== Pseudomonas aeruginosa pqqC (Pyrroloquinoline-quinone synthase) ==

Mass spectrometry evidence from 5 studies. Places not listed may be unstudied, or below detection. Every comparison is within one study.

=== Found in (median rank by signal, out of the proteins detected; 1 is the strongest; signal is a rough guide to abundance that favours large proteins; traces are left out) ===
* cultured cells | no. 1900 of 3800 (3 studies, 1600 to 2500)
* cultured cells (Pseudomonas aeruginosa with Pseudomonas phage WCHPA-P1) | no. 2000 of 3400 (1 study)

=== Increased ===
* Pseudomonas aeruginosa UCBPP-PA14 cells in MOPS minimal medium; transition to carbon starvation (immediately after switch) vs 48 h nitrogen starvation: 4.3-fold (n=4)
* Pseudomonas aeruginosa UCBPP-PA14 cells in MOPS minimal medium; 24 h carbon starvation (after nitrogen starvation) vs 48 h nitrogen starvation: 3-fold (n=4)